# Proteome of Streptomyces coelicolor chromosome-change strain 9H1A versus wild type (1 to 364 of 1092)

Some spores of Streptomyces coelicolor give rise to sub-populations carrying large deletions and amplifications of the linear chromosome. These strains secrete more antibiotics but are less fit. Strain 9H1A, one such isolate, and the wild type were grown as colonies on soya flour–mannitol agar for five days, and total colony proteins were compared.

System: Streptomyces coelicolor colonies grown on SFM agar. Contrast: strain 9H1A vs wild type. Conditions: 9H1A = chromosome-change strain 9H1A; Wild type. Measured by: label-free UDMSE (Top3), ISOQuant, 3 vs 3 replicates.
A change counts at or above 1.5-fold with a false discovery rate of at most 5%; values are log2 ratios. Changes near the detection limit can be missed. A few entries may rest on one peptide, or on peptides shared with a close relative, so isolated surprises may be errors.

Of 1943 proteins tested, 498 were higher and 594 lower in “9H1A” than in “Wild type”.

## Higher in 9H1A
* Acetylglutamate kinase (argB); +8.1, 3/3 agree
* Acetylornithine aminotransferase (argD); +7.2, 3/3 agree
* Elongation factor G-binding protein C-terminal treble-clef zinc-finger domain-containing protein (SCO0795); +6.8, 3/3 agree
* Arginine biosynthesis bifunctional protein ArgJ (argJ); +6.4, 3/3 agree
* N-acetyl-gamma-glutamyl-phosphate reductase (argC); +6.3, 3/3 agree
* Amidinotransferase (SCO1222); +6.1, 3/3 agree
* Calcineurin-like phosphoesterase domain-containing protein (SCO6075); +6.1, 3/3 agree
* Actinorhodin polyketide putative beta-ketoacyl synthase 2 (SCO5088); +5.9, 3/3 agree
* SCO5078; +5.6, 3/3 agree
* Actinorhodin polyketide putative beta-ketoacyl synthase 1 (SCO5087); +5.6, 3/3 agree
* SCO1223; +5.5, 3/3 agree
* Glycerol-3-phosphate dehydrogenase (SCO1661); +5.4, 3/3 agree
* Actinorhodin polyketide synthase bifunctional cyclase/dehydratase (SCO5090); +5.4, 3/3 agree
* Carbamoyl phosphate synthase large chain (carB); +5.3, 3/3 agree
* SCO5081; +5.0, 3/3 agree
* Carbamoyl phosphate synthase small chain (carA); +5.0, 3/3 agree
* Ornithine carbamoyltransferase (argF); +4.9, 3/3 agree
* Dihydroorotase (pyrC); +4.8, 3/3 agree
* Putative ketoacyl reductase (actIII); +4.8, 3/3 agree
* Probable methyltransferase (SCO0408); +4.8, 3/3 agree
* SCO5080; +4.7, 3/3 agree
* Bifunctional protein PyrR (pyrR); +4.7, 3/3 agree
* Aspartate carbamoyltransferase catalytic subunit (pyrB); +4.6, 3/3 agree
* Dihydroorotate dehydrogenase (quinone) (pyrD); +4.6, 3/3 agree
* Argininosuccinate lyase (argH); +4.6, 3/3 agree
* Uncharacterized N-acetyltransferase SCO4186 (SCO4186); +4.5, 3/3 agree
* O-phosphoserine sulfhydrylase (SCO2910); +4.3, 3/3 agree
* Oxidoreductase (SCO5073); +4.2, 3/3 agree
* Epoxide hydrolase (SCO6277); +4.1, 3/3 agree
* Orotidine 5'-phosphate decarboxylase (pyrF); +4.1, 3/3 agree
* NAD(P)-binding domain-containing protein (SCO6283); +4.0, 3/3 agree
* Elongation factor Tu-3 (tuf3); +4.0, 3/3 agree
* SCO4683; +4.0, 3/3 agree
* succinate dehydrogenase (SCO0923); +4.0, 3/3 agree
* FAD-binding protein (SCO6281); +3.9, 3/3 agree
* SCO3945; +3.8, 3/3 agree
* Arginine repressor (argR); +3.8, 3/3 agree
* Uncharacterized N-acetyltransferase SCO2625 (SCO2625); +3.8, 3/3 agree
* Diaminobutyrate-pyruvate aminotransferase (SCO6279); +3.7, 3/3 agree
* Uncharacterized protein (SCO5389); +3.6, 3/3 agree
* Hydroxylacyl-CoA dehydrogenase (SCO5071); +3.6, 3/3 agree
* Lipoprotein (SCO1557); +3.6, 3/3 agree
* L-glutamate gamma-semialdehyde dehydrogenase (SCO5520); +3.6, 3/3 agree
* Reductase (SCO6264); +3.6, 3/3 agree
* SCO5079; +3.5, 3/3 agree
* PIG-L family deacetylase (SCO0394); +3.4, 3/3 agree
* Transcriptional regulator (SCO4754); +3.4, 3/3 agree
* Oxidoreductase (SCO3092); +3.4, 3/3 agree
* CysO-cysteine peptidase (SCO2913); +3.3, 3/3 agree
* Secreted protein (SCO3097); +3.3, 3/3 agree
* Integral membrane efflux protein (SCO2164); +3.3, 3/3 agree
* Reductase iron-sulfur protein (SCO0922); +3.2, 3/3 agree
* 3-oxoacyl-[acyl-carrier protein] reductase (SCO6282); +3.2, 3/3 agree
* Hydroxylacyl-CoA dehydrogenase (SCO5072); +3.2, 3/3 agree
* Peptidase (SCO4883); +3.1, 3/3 agree
* Dehydratase (SCO5074); +3.1, 3/3 agree
* SCO5075; +3.1, 3/3 agree
* Short chain oxidoreductase (SCO0330); +3.0, 3/3 agree
* Phosphatase (SCO5973); +3.0, 3/3 agree
* 3-phosphoshikimate 1-carboxyvinyltransferase 2 (aroA2); +3.0, 3/3 agree
* Short chain oxidoreductase (Putative secreted protein) (SCO0331); +2.9, 3/3 agree
* Transcriptional regulator (SCO2935); +2.9, 3/3 agree
* Beta-lactamase (SCO3912); +2.9, 3/3 agree
* UvrD-like helicase ATP-binding domain-containing protein (SCO5439); +2.9, 3/3 agree
* SPOR domain-containing protein (SCO5101); +2.9, 3/3 agree
* Uncharacterized protein (SCO2634); +2.7, 3/3 agree
* Transaldolase 1 (tal1); +2.7, 3/3 agree
* Reductase (SCO2478); +2.7, 3/3 agree
* ROK family protein (SCO6566); +2.7, 3/3 agree
* Aminotransferase class V domain-containing protein (SCO1868); +2.6, 3/3 agree
* Uncharacterized protein (SCO4244); +2.6, 3/3 agree
* Oxidoreductase beta-subunit (SCO6269); +2.6, 3/3 agree
* SalK (SCO6745); +2.6, 3/3 agree
* DNA repair protein RecN (recN); +2.6, 3/3 agree
* PhoH-like protein (SCO2532); +2.6, 3/3 agree
* SCO5796; +2.6, 3/3 agree
* SCO4684; +2.6, 3/3 agree
* Secreted protein (SCO6104); +2.6, 2/2 agree
* ABC-type xenobiotic transporter (SCO4963); +2.5, 3/3 agree
* Ribosomal protein uS12 methylthiotransferase RimO (rimO); +2.5, 3/3 agree
* Exopolysaccharide phosphotransferase SCO2594 (SCO2594); +2.5, 3/3 agree
* Secreted protein (SCO6276); +2.5, 3/3 agree
* Glutamate--cysteine ligase (SCO1373); +2.5, 3/3 agree
* Acetyltransferase (SCO1624); +2.5, 3/3 agree
* SCO6834; +2.5, 3/3 agree
* Probable branched-chain-amino-acid aminotransferase (ilvE); +2.5, 3/3 agree
* Exopolysaccharide phosphotransferase SCO2592 (SCO2592); +2.4, 3/3 agree
* Microbial-type PARG catalytic domain-containing protein (SCO0909); +2.4, 3/3 agree
* assimilatory sulfite reductase (ferredoxin) (SCO6102); +2.4, 3/3 agree
* Phage tail protein (SCO4252); +2.4, 3/3 agree
* SCO6097; +2.4, 3/3 agree
* Quinolinate synthase (nadA); +2.3, 3/3 agree
* D-amino-acid oxidase (dao); +2.3, 3/3 agree
* Aldehyde dehydrogenase (SCO1706); +2.3, 3/3 agree
* SCO6099; +2.3, 3/3 agree
* aminodeoxychorismate lyase (SCO1546); +2.3, 3/3 agree
* Adenosine deaminase 1 (add1); +2.3, 3/3 agree
* Formate dehydrogenase (SCO2004); +2.3, 3/3 agree
* Pyridoxal 5'-phosphate synthase subunit PdxS (pdxS); +2.3, 3/3 agree
* SCO2882; +2.3, 3/3 agree
* Alcohol dehydrogenase (SCO0199); +2.3, 3/3 agree
* Gp5/Type VI secretion system Vgr protein OB-fold domain-containing protein (SCO4246); +2.2, 3/3 agree
* 3-isopropylmalate dehydratase small subunit (leuD); +2.2, 3/3 agree
* Dihydroxy-acid dehydratase (ilvD); +2.2, 3/3 agree
* Phage tail sheath family protein (SCO4253); +2.2, 3/3 agree
* Radical SAM protein (SCO6148); +2.2, 3/3 agree
* histidine kinase (SCO3119); +2.2, 3/3 agree

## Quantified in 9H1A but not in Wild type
* Transglutaminase-like domain-containing protein (SCO1086); 3/3 replicates
* ABC-type xenobiotic transporter (SCO2257); 3/3 replicates
* TROVE domain-containing protein (SCO1905); 3/3 replicates
* SCO2291; 3/3 replicates
* NADPH-dependent FMN reductase-like domain-containing protein (SCO4587); 3/3 replicates
* Hydrolytic protein (SCO4257); 3/3 replicates
* N-acetyltransferase domain-containing protein (SCO1729); 3/3 replicates
* Acetyltransferase (SCO2876); 3/3 replicates
* N-acetyltransferase domain-containing protein (SCO4311); 3/3 replicates
* NYN domain-containing protein (SCO5164); 3/3 replicates
* RidA family protein (SCO1987); 3/3 replicates
* MoaD/ThiS family protein (SCO2911); 3/3 replicates
* DNA-binding protein (SCO0316); 3/3 replicates
* 4-hydroxyphenylpyruvic acid dioxygenase (SCO3229); 3/3 replicates
* SCO2292; 3/3 replicates
* Regulatory protein (SCO6134); 3/3 replicates
* Hydrolase (Putative secreted protein) (SCO0960); 3/3 replicates
* Uricase (SCO6211); 3/3 replicates
* Oxidoreductase (SCO1803); 3/3 replicates
* Esterase (SCO0329); 3/3 replicates
* Actinorhodin polyketide synthase acyl carrier protein (SCO5089); 3/3 replicates
* DUF4440 domain-containing protein (SCO1178); 3/3 replicates
* Integral membrane protein (SCO1485); 3/3 replicates
* Conserved secreted protein (SCO3675); 3/3 replicates
* Phosphonopyruvate decarboxylase (SCO6824); 3/3 replicates
* Aminotransferase (SCO3227); 3/3 replicates
* Uncharacterized protein (SCO6019); 3/3 replicates
* Acetyltransferase (SCO2729); 3/3 replicates
* Glycerol-3-phosphate dehydrogenase [NAD(P)+] (gpsA); 3/3 replicates
* Nucleoside/nucleotide kinase family protein (SCO0723); 3/3 replicates
* 3-hydroxyasparagine phosphotransferase (hasP); 3/3 replicates
* Integral membrane protein (SCO0336); 3/3 replicates
* SCO5285; 3/3 replicates
* Probable actinorhodin operon activatory protein (actII-4); 3/3 replicates
* ABC transporter ATP-binding protein (SCO5035); 3/3 replicates
* Hydrolase (SCO6308); 3/3 replicates
* Calcineurin-like phosphoesterase domain-containing protein (SCO6672); 3/3 replicates
* Acetyltransferase (SCO4125); 3/3 replicates
* Decarboxylase (SCO6284); 3/3 replicates
* Regulatory protein (SCO6286); 3/3 replicates
* SCO2779; 3/3 replicates
* Acetyltransferase (SCO1556); 3/3 replicates
* Uncharacterized protein (SCO6831); 3/3 replicates
* Secreted protein (SCO0335); 3/3 replicates
* Amidohydrolase-related domain-containing protein (SCO1861); 3/3 replicates
* Polymerase nucleotidyl transferase domain-containing protein (SCO1986); 3/3 replicates
* Hydrolase TatD (SCO3239); 3/3 replicates
* Beta-ketoacyl-[acyl-carrier-protein] synthase III 2 (fabH2); 3/3 replicates
* Pyridoxamine 5'-phosphate oxidase family protein (SCO0214); 3/3 replicates
* PIG-L family deacetylase (SCO7116); 3/3 replicates
* SCO3248; 3/3 replicates
* SAM-dependent methyltransferase (SCO6607); 3/3 replicates

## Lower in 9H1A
* NADH-quinone oxidoreductase subunit B 1 (nuoB1); -7.3, 3/3 agree
* Ammonium transporter (SCO5583); -6.3, 2/2 agree
* Nucleotide-binding protein (SCO5249); -5.8, 3/3 agree
* Integral membrane protein (SCO3288); -5.5, 3/3 agree
* Secreted protein (SCO6375); -5.5, 3/3 agree
* Neutral metalloproteinase (SCO2529); -5.4, 3/3 agree
* SCO2210; -5.1, 3/3 agree
* SCO2238; -5.1, 3/3 agree
* Decarboxylase (SCO2822); -4.9, 3/3 agree
* Secreted protein (SCO1860); -4.8, 3/3 agree
* Glycerol kinase 1 (glpK1); -4.7, 3/3 agree
* Large membrane protein (SCO3289); -4.7, 3/3 agree
* Transcriptional regulator (SCO2958); -4.7, 3/3 agree
* Peptide transport system secreted peptide binding protein (SCO5716); -4.6, 2/2 agree
* SAM-dependent methyltransferase (SCO7404); -4.6, 3/3 agree
* CD-NTase-associated protein 12/Pycsar effector protein TIR domain-containing protein (SCO3290); -4.5, 3/3 agree
* Nucleotide-binding protein (SCO7699); -4.5, 3/3 agree
* LexA repressor (lexA); -4.4, 3/3 agree
* 3,6-anhydro-alpha-L-galactose dehydrogenase (SCO3486); -4.4, 3/3 agree
* Secreted protein (SCO1590); -4.3, 3/3 agree
* DeoR-family transcriptional regulator (SCO4920); -4.1, 3/3 agree
* Guanine-specific ADP-ribosyl transferase (SCO5461); -4.1, 2/2 agree
* SCO7443; -4.0, 2/2 agree
* AAA+ ATPase domain-containing protein (SCO5270); -4.0, 3/3 agree
* Rpn family recombination-promoting nuclease/putative transposase (SCO4675); -3.9, 3/3 agree
* SCO1630; -3.8, 3/3 agree
* DUF4193 domain-containing protein (SCO5864); -3.8, 2/2 agree
* Nitrate reductase (SCO2473); -3.8, 2/2 agree
* SCO5584; -3.7, 2/2 agree
* SCO6972; -3.7, 3/3 agree
* Secreted sugar-binding protein (SCO3484); -3.6, 2/2 agree
* SCO7590; -3.6, 3/3 agree
* Regulatory protein (SCO7324); -3.6, 3/3 agree
* Transcriptional regulatory protein GlnR (glnR); -3.6, 3/3 agree
* Transcriptional regulator (SCO4399); -3.5, 3/3 agree
* Coenzyme Q-binding protein COQ10 START domain-containing protein (SCO0654); -3.5, 2/2 agree
* SCO4295; -3.5, 3/3 agree
* Bifunctional uridylyltransferase/uridylyl-removing enzyme (glnD); -3.5, 3/3 agree
* DNA-binding protein HU 2 (hup2); -3.5, 3/3 agree
* Phosphorylase (SCO3463); -3.4, 3/3 agree
* Membrane protein (SCO6631); -3.4, 3/3 agree
* FAD-binding PCMH-type domain-containing protein (SCO0592); -3.3, 2/2 agree
* Membrane protein (SCO1529); -3.3, 3/3 agree
* Secreted protein (SCO5995); -3.3, 3/3 agree
* Sugar-binding lipoprotein (SCO7028); -3.2, 2/2 agree
* Regulatory protein (SCO4677); -3.1, 3/3 agree
* Reductase (SCO5176); -3.1, 3/3 agree
* Membrane protein (SCO2035); -3.1, 3/3 agree
* phosphoenolpyruvate--glycerone phosphotransferase (SCO7073); -3.1, 3/3 agree
* AsnC-family transcriptional regulatory protein (SCO1425); -3.0, 2/2 agree
* Chaperone protein HtpG (htpG); -3.0, 2/2 agree
* Sugar hydrolase (SCO3780); -2.9, 3/3 agree
* SCO7511; -2.9, 3/3 agree
* 4-hydroxyphenylpyruvate dioxygenase (hpd); -2.9, 2/2 agree
* Membrane protein (SCO5834); -2.9, 3/3 agree
* Metalloprotease (SCO2530); -2.9, 3/3 agree
* SCO5116; -2.8, 3/3 agree
* carbonic anhydrase (SCO3721); -2.8, 3/3 agree
* SCO5114; -2.8, 3/3 agree
* Protein PhoH2 (SCO5028); -2.8, 3/3 agree
* Probable acyl-CoA dehydrogenase FadE10 (SCO5693); -2.8, 3/3 agree
* CobQ/CobB/MinD/ParA nucleotide binding domain-containing protein (SCO2523); -2.8, 3/3 agree
* Membrane protein (SCO0850); -2.8, 2/2 agree
* Phosphate import ATP-binding protein PstB (pstB); -2.8, 3/3 agree
* glycerol-3-phosphate dehydrogenase (SCO4774); -2.8, 3/3 agree
* Methyltransferase domain-containing protein (SCO1993); -2.7, 3/3 agree
* SCO4038; -2.7, 2/2 agree
* SCO3540; -2.7, 3/3 agree
* Hydrolase (SCO5466); -2.7, 3/3 agree
* DNA protection protein (SCO1050); -2.7, 3/3 agree
* Uncharacterized protein (SCO2522); -2.6, 3/3 agree
* SCO4947; -2.6, 3/3 agree
* 42.8 kDa protein in whiE locus (SCO5320); -2.6, 3/3 agree
* Pirin family protein (SCO0881); -2.6, 3/3 agree
* HTH cro/C1-type domain-containing protein (SCO2253); -2.6, 3/3 agree
* Putative (5-formylfuran-3-yl)methyl phosphate synthase (SCO6440); -2.6, 2/2 agree
* Zinc-binding dehydrogenase (SCO0320); -2.6, 3/3 agree
* Uncharacterized protein (SCO2521); -2.6, 3/3 agree
* SCO5975; -2.6, 3/3 agree
* HTH-type transcriptional regulator MalR (malR); -2.6, 3/3 agree
* N-acylneuraminate cytidylyltransferase (SCO4880); -2.5, 2/2 agree
* SCO5115; -2.5, 3/3 agree
* SCO4077; -2.5, 3/3 agree
* Lipid/polyisoprenoid-binding YceI-like domain-containing protein (SCO5533); -2.5, 3/3 agree
* Gamma-glutamylpolyamine synthetase GlnA2 (glnA2); -2.5, 3/3 agree
* Geranyl diphosphate 2-C-methyltransferase (SCO7701); -2.5, 3/3 agree
* ER-bound oxygenase mpaB/mpaB'/Rubber oxygenase catalytic domain-containing protein (SCO1163); -2.5, 3/3 agree
* Two-component system response regulator (SCO3008); -2.5, 3/3 agree
* Pyridoxamine 5'-phosphate oxidase N-terminal domain-containing protein (SCO6611); -2.5, 3/3 agree
* SCO0666; -2.4, 3/3 agree
* Non-heme chloroperoxidase (Chloride peroxidase) (SCO0465); -2.4, 3/3 agree
* Adenylosuccinate lyase (SCO6476); -2.4, 3/3 agree
* LacI-family transcriptional regulator (SCO3485); -2.4, 3/3 agree
* SCO5244; -2.4, 3/3 agree
* PhoX family protein (SCO3790); -2.4, 3/3 agree
* PAS domain-containing protein (SCO6484); -2.3, 2/2 agree
* Hydrolase (SCO6411); -2.3, 3/3 agree
* SCO4948; -2.3, 2/2 agree
* Transposase (putative) YhgA-like domain-containing protein (SCO4545); -2.3, 3/3 agree
* Oxidoreductase (SCO0714); -2.3, 3/3 agree
* BlaI/MecI/CopY family transcriptional regulator (SCO3377); -2.2, 3/3 agree
* Dehydrogenase (SCO3478); -2.2, 2/2 agree
* Membrane protein (SCO2520); -2.2, 3/3 agree
* Membrane protein (SCO1432); -2.2, 3/3 agree
* Alpha-mannosidase (SCO0948); -2.2, 3/3 agree
* Peptide deformylase 4 (def4); -2.2, 3/3 agree
* Secreted protein (SCO2892); -2.2, 3/3 agree

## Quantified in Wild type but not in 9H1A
* Secreted protein (SCO7657); 3/3 replicates
* Secreted protein (SCO7453); 3/3 replicates
* Lysozyme (SCO0591); 3/3 replicates
* SCO7510; 3/3 replicates
* Integral membrane protein (SCO0932); 3/3 replicates
* Transcriptional regulator (SCO0582); 3/3 replicates
* Small membrane protein (SCO4239); 3/3 replicates
* Germacradienol/geosmin synthase (cyc2); 3/3 replicates
* Calcium binding protein (SCO7647); 3/3 replicates
* Cytochrome P450 (SCO1626); 3/3 replicates
* Secreted protein (SCO7191); 3/3 replicates
* Oxidoreductase (SCO7356); 3/3 replicates
* SCO1629; 3/3 replicates
* Esterase (SCO7057); 3/3 replicates
* Regulatory protein (SCO7252); 3/3 replicates
* Histidine kinase/HSP90-like ATPase domain-containing protein (SCO6749); 3/3 replicates
* Oxidoreductase (SCO7654); 3/3 replicates
* GntR-family regulatory protein (SCO5100); 3/3 replicates
* O-methyltransferase (SCO7452); 3/3 replicates
* Ion channel subunit (SCO7271); 3/3 replicates
* Oxidoreductase (SCO7319); 3/3 replicates
* Ferritin/DPS domain-containing protein (SCO5756); 3/3 replicates
* AIM24 family protein (SCO7293); 3/3 replicates
* N-acetyltransferase domain-containing protein (SCO7730); 3/3 replicates
* N-acetylmuramoyl-L-alanine amidase (SCO1172); 3/3 replicates
* SCO0999; 3/3 replicates
* Putative polyketide beta-ketoacyl synthase 2 (SCO5317); 3/3 replicates
* Sporulation transcription factor, WhiH (SCO5819); 3/3 replicates
* ABM domain-containing protein (SCO7451); 3/3 replicates
* 2-methylisoborneol synthase (SCO7700); 3/3 replicates
* Possible binding-protein-dependent transport lipoprotein (SCO7399); 3/3 replicates
* SCO0586; 3/3 replicates
* SCO0585; 3/3 replicates
* SCO0597; 3/3 replicates
* Isochorismatase (SCO7455); 3/3 replicates
* SCO1628; 3/3 replicates
* SCO1627; 3/3 replicates
* Oxidoreductase (SCO7655); 3/3 replicates
* Regulatory protein (SCO7310); 3/3 replicates
* Pyruvate dehydrogenase (Pyruvate oxidase) (SCO7412); 3/3 replicates
* Secreted protein (SCO4759); 3/3 replicates
* Peptide chain release factor 1 (SCO6513); 3/3 replicates
* Cationic amino acid transporter (SCO6014); 3/3 replicates
* N-acetylmuramoyl-L-alanine amidase (SCO7250); 3/3 replicates
* DUF2617 family protein (SCO3656); 3/3 replicates
* Phosphopantetheine adenylyltransferase (coaD); 3/3 replicates
* YrdC-like domain-containing protein (SCO7360); 3/3 replicates
* Glutathione-dependent aldehyde dehydrogenase (SCO6706); 3/3 replicates
* Secreted protein (SCO3966); 3/3 replicates
* SCO6795; 3/3 replicates
* SCO2487; 3/3 replicates
* Chemotaxis protein (SCO7255); 3/3 replicates
* GntR-family transcriptional regulator (SCO7168); 3/3 replicates
* Hydroxylase (SCO0265); 3/3 replicates
* Membrane protein (SCO4732); 3/3 replicates
* Arsenite methyltransferase (SCO3452); 3/3 replicates
* Putative polyketide beta-ketoacyl synthase 1 (SCO5318); 3/3 replicates
* Putative polyketide hydroxylase (SCO5321); 3/3 replicates
* HTH cro/C1-type domain-containing protein (SCO4678); 3/3 replicates
* Acetyltransferase (SCO0222); 3/3 replicates
* DUF427 domain-containing protein (SCO7130); 3/3 replicates
* NAD-dependent epimerase/dehydratase domain-containing protein (SCO0792); 3/3 replicates
* Hydroxylase (SCO6714); 3/3 replicates
* 2-deoxy-scyllo-inosamine dehydrogenase (SCO3477); 3/3 replicates
* Anti-sigma factor antagonist (SCO7323); 3/3 replicates
* Uncharacterized protein (SCO1756); 3/3 replicates
* 3-oxoacyl-[acyl-carrier protein] reductase (SCO7266); 3/3 replicates
* SCO2486; 3/3 replicates
* Molibdenum binding protein (SCO1377); 3/3 replicates
* Membrane protein (SCO0478); 3/3 replicates
* Two-component regulator (SCO6029); 3/3 replicates
* Lipoprotein (SCO7434); 3/3 replicates
* Membrane protein (SCO4042); 3/3 replicates
* DoxX family protein (SCO7372); 3/3 replicates
* Secreted protein (SCO2471); 3/3 replicates
* Secreted protein (SCO2348); 3/3 replicates
* DUF6299 domain-containing protein (SCO5988); 3/3 replicates
* Anti-sigma factor antagonist (SCO7573); 3/3 replicates
* DUF2867 domain-containing protein (SCO3806); 3/3 replicates
* Lyase (SCO7171); 3/3 replicates
* ECF-family RNA polymerase sigma factor (SCO7112); 3/3 replicates
* 16.7 kDa protein in whiE locus (SCO5319); 3/3 replicates
* Hydrolase (SCO7359); 3/3 replicates
* ATP-dependent Clp protease proteolytic subunit 3 (clpP3); 3/3 replicates
* Secreted protein (SCO0297); 3/3 replicates
* Isomerase (SCO7630); 3/3 replicates
* Secreted protein (SCO2153); 3/3 replicates
* Transcriptional regulator (SCO5840); 3/3 replicates
* Membrane protein (SCO1832); 3/3 replicates
* 1,4-alpha-glucan branching enzyme GlgB 2 (glgB2); 3/3 replicates
* Coenzyme Q-binding protein COQ10 START domain-containing protein (SCO3688); 3/3 replicates
* Regulatory protein (SCO4412); 3/3 replicates
* Glycoside hydrolase family 125 protein (SCO0061); 3/3 replicates
* SCO5143; 3/3 replicates
* Regulator (SCO2192); 3/3 replicates
* Alkanal monooxygenase (Luciferase) (SCO5390); 3/3 replicates
* Maleylpyruvate isomerase family mycothiol-dependent enzyme (SCO1068); 3/3 replicates
* 5-deoxy-glucuronate isomerase (SCO6976); 3/3 replicates

Enzymes for arginine synthesis (argB about 267-fold, argD, argJ, argC, argF, argH) and for carbamoyl phosphate and pyrimidine synthesis (carA, carB, pyrB, pyrC, pyrD, pyrR) rise sharply, together with actinorhodin cluster proteins. NADH dehydrogenase subunit nuoB1 falls about 158-fold. An ammonium transporter, a neutral metalloproteinase and LexA are also strongly reduced, and several SCO7xxx proteins and geosmin synthase are not detected in the mutant.